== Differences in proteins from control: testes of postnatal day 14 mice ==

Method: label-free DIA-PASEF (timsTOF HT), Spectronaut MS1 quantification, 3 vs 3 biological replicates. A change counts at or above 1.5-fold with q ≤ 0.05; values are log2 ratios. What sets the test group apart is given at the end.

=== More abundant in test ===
• Choline transporter-like protein (Slc44a2): +0.9
• Rho-related GTP-binding protein RhoJ (Rhoj): +0.9
• Repulsive guidance molecule B (Rgmb): +0.8
• Neuroblastoma suppressor of tumorigenicity 1 (Nbl1): +0.8
• Cystatin-12 (Cst12): +0.8
• Gap junction alpha-1 protein (Gja1): +0.8
• Mammalian ependymin-related protein 1 (Epdr1): +0.8
• Protein phosphatase Mn(2+)-dependent 1K (Ppm1k): +0.7
• Muellerian-inhibiting factor (Amh): +0.7
• Syndecan-3 (Sdc3): +0.7
• Olfactomedin-like protein 3 (Olfml3): +0.7
• Aldehyde dehydrogenase family 3 member B1 (Aldh3b1): +0.6
• RNA-binding region-containing protein 3 (Rnpc3): +0.6

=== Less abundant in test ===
• Meiotic recombination protein DMC1/LIM15 homolog (Dmc1): -1.8
• Predicted gene, 17266 (Gm17266): -1.5
• Uncharacterized protein C3orf62 homolog (Q9D9C7): -1.3
• Testis-expressed protein 12 (Tex12): -1.2
• RIKEN cDNA 1700019A02 gene (1700019A02Rik): -1.2
• Homologous-pairing protein 2 homolog (Psmc3ip): -1.1
• Meiosis-specific with OB domain-containing protein (Meiob): -1.1
• Serine/threonine-protein kinase 31 (Stk31): -1.0
• RNA helicase (Ddx4): -1.0
• Histone chaperone ASF1B (Asf1b): -1.0
• Ras-associating and dilute domain-containing protein (Radil): -1.0
• Small integral membrane protein 24 (Smim24): -1.0
• Protein CIP2A (Cip2a): -1.0
• Adenosine deaminase domain-containing protein 1 (Adad1): -1.0
• Synaptonemal complex central element protein 2 (Syce2): -1.0
• Heat shock factor 2-binding protein (Hsf2bp): -1.0
• Protein diaphanous homolog 3 (Diaph3): -1.0
• Coiled-coil domain-containing protein 181 (Ccdc181): -1.0
• Cysteine-rich PDZ-binding protein (Cript): -1.0
• X-linked lymphocyte-regulated 4A (Xlr4a): -0.9
• Pleckstrin homology domain-containing, family G (with RhoGef domain) member 4 (Plekhg4): -0.9
• Kinetochore protein Spc25 (Spc25): -0.9
• Ubiquitin-conjugating enzyme E2 S (Ube2s): -0.9
• Centrosomal protein 20 (Cep20): -0.9
• tRNA:m(4)X modification enzyme TRM13 homolog (Trmt13): -0.9
• Dipeptidase 3 (Dpep3): -0.9
• Transducin-like enhancer protein 2 (Tle2): -0.9
• Synaptonemal complex protein 1 (Sycp1): -0.9
• Synaptonemal complex central element protein 1 (Syce1): -0.9
• Splicing regulator RBM11 (Rbm11): -0.9
• Importin subunit alpha-1 (Kpna2): -0.9
• PAXIP1-associated glutamate-rich protein 1A (Pagr1a): -0.9
• E3 ubiquitin-protein ligase CCNB1IP1 (Ccnb1ip1): -0.8
• E3 ubiquitin-protein ligase RAD18 (Rad18): -0.8
• DNA topoisomerase 2-alpha (Top2a): -0.8
• RING finger protein 17 (Rnf17): -0.8
• Ubiquitin-conjugating enzyme E2 T (Ube2t): -0.8
• Deleted in azoospermia-like (Dazl): -0.8
• Phytanoyl-CoA hydroxylase-interacting protein-like (Phyhipl): -0.8
• Fidgetin-like protein 1 (Fignl1): -0.8
• Zinc finger CW-type PWWP domain protein 1 (Zcwpw1): -0.8
• Synaptonemal complex protein 3 (Sycp3): -0.8
• Meiosis 1 arrest protein (M1ap): -0.8
• RIKEN cDNA 4930447C04 gene (4930447C04Rik): -0.8
• m7GpppN-mRNA hydrolase NUDT17 (Nudt17): -0.8
• Structural maintenance of chromosomes protein 1B (Smc1b): -0.8
• F-box only protein 7 (Fbxo7): -0.8
• Coiled-coil domain-containing protein 117 (Ccdc117): -0.8
• Retinal rod rhodopsin-sensitive cGMP 3',5'-cyclic phosphodiesterase subunit delta (Pde6d): -0.8
• Meiotic nuclear division protein 1 homolog (Mnd1): -0.8
• Serine/threonine-protein kinase 17B (Stk17b): -0.8
• PWWP domain-containing DNA repair factor 3A (Pwwp3a): -0.8
• DNA replication complex GINS protein PSF2 (Gins2): -0.7
• Testis-expressed protein 101 (Tex101): -0.7
• DNA ligase (Lig1): -0.7
• Nucleoplasmin-3 (Npm3): -0.7
• BRCA1-A complex subunit Abraxas 1 (Abraxas1): -0.7
• Anillin (Anln): -0.7
• Spermatid perinuclear RNA-binding protein (Strbp): -0.7
• X-linked lymphocyte-regulated protein PM1 (Xlr): -0.7
• Coiled-coil domain-containing protein 92 (Ccdc92): -0.7
• DDB1- and CUL4-associated factor 1 (Dcaf1): -0.7
• BRCA1-A complex subunit RAP80 (Uimc1): -0.7
• Scm polycomb group protein-like 2 (Scml2): -0.7
• X-linked lymphocyte regulated gene 4 (Xlr4b): -0.7
• Postacrosomal sheath WW domain-binding protein (Wbp2nl): -0.7
• Transforming acidic coiled-coil-containing protein 3 (Tacc3): -0.7
• NAD-dependent protein deacetylase sirtuin-1 (Sirt1): -0.7
• Predicted gene 45194 (Gm45194): -0.7
• Predicted gene 1140 (Gm14692): -0.7
• Ferritin heavy chain (Fth1): -0.7
• Coiled-coil domain-containing protein 73 (Ccdc73): -0.7
• T-box transcription factor TBX1 (Tbx1): -0.7
• SURP and G-patch domain-containing protein 2 (Sugp2): -0.7
• Threonylcarbamoyl-AMP synthase (Yrdc): -0.7
• Beta-citrylglutamate synthase B (Rimklb): -0.7
• X-linked lymphocyte-regulated protein 3C (Xlr3c): -0.7
• RIKEN cDNA 1700013H16 gene (1700013H16Rik): -0.7
• 2-hydroxyacylsphingosine 1-beta-galactosyltransferase (Ugt8): -0.7
• SHC SH2 domain-binding protein 1 (Shcbp1): -0.7
• Protein phosphatase 1 regulatory subunit 35 (Ppp1r35): -0.7
• DNA damage-binding protein 2 (Ddb2): -0.7
• Cytoskeleton-associated protein 2 (Ckap2): -0.7
• Probable ATP-dependent DNA helicase HFM1 (Hfm1): -0.6
• Dual specificity protein kinase TTK (Ttk): -0.6
• Regulatory solute carrier protein family 1 member 1 (Rsc1a1): -0.6
• Testis expressed gene 13 (Tex13b): -0.6
• HAUS augmin-like complex subunit 2 (Haus2): -0.6
• 5-hydroxymethyl-dUMP N-hydrolase (Dnph1): -0.6
• MAGE family member B6B1 (Mageb6b2): -0.6
• Kinesin-like protein KIF11 (Kif11): -0.6
• 3-phosphoinositide-dependent protein kinase 1 (Pdpk1): -0.6
• Transcription initiation factor TFIID subunit 6 (Taf6): -0.6
• Protein shortage in chiasmata 1 ortholog (Shoc1): -0.6
• Cullin-4A (Cul4a): -0.6
• U6 snRNA-associated Sm-like protein LSm3 (Lsm3): -0.6
• Transcription initiation factor TFIID subunit 4B (Taf4b): -0.6
• Mitotic checkpoint serine/threonine-protein kinase BUB1 beta (Bub1b): -0.6
• Protein FRA10AC1 homolog (Fra10ac1): -0.6
• Histone acetyltransferase type B catalytic subunit (Hat1): -0.6
• Protein ECT2 (Ect2): -0.6
• Muscleblind-like protein 3 (Mbnl3): -0.6
• N-lysine methyltransferase SETD6 (Setd6): -0.6
• Tudor and KH domain-containing protein (Tdrkh): -0.6
• Moloney leukemia virus 10-like 1 protein (Mov10l1): -0.6
• Tetratricopeptide repeat protein 4 (Ttc4): -0.6
• 3'-5' RNA helicase YTHDC2 (Ythdc2): -0.6
• Dual specificity protein phosphatase (Dusp9): -0.6

The comparison: Stra8-Cre Rnu11 (U11 snRNA) knockout vs control. U11 is a small nuclear RNA of the minor spliceosome, which removes the rare class of minor introns found in many genes for cell division, meiosis and sperm development. Here the gene for U11 (Rnu11) was deleted in differentiating spermatogonia and spermatocytes with Stra8-Cre, and whole testes from these mutants were compared with controls at postnatal day 14, when the first wave of germ cells is in meiotic prophase. The mutants show defects in mitosis and meiosis and increased spermatocyte death.

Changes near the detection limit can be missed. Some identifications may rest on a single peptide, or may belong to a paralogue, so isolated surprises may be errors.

Many of the proteins lower in mutant testes are meiotic: the recombinase Dmc1, Meiob and Psmc3ip, and the synaptonemal complex proteins Sycp1, Syce1, Syce2 and Tex12, alongside the germ-cell helicase Ddx4 and proliferation factors such as Spc25, Gins2 and Ect2. Proteins that rise include the Sertoli cell products anti-Muellerian hormone (Amh) and connexin 43 (Gja1), which most likely reflects fewer germ cells and so a larger share of somatic cells, not induction. Rnpc3, itself a protein of the minor spliceosome, is also higher in the mutants.